Pseudomonas putida folK – 2-amino-4-hydroxy-6-hydroxymethyldihydropteridine pyrophosphokinase

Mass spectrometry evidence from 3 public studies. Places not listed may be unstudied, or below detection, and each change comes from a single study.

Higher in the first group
- L-malate added to D-alanine vs D-alanine alone — engineered Pseudomonas putida KT2440 strain grown in M9 minimal medium — 6-fold (n=3)
- 50 uM PQQ vs DMSO, start-phase culture — Pseudomonas putida KT2440 cells — 1.7-fold (n=4)

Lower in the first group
- CRISPRi PP_0812+PP_0813+PP_4189 vs control strain — Pseudomonas putida KT2440 CRISPRi strains engineered for isoprenol production — 4.5-fold (n=3)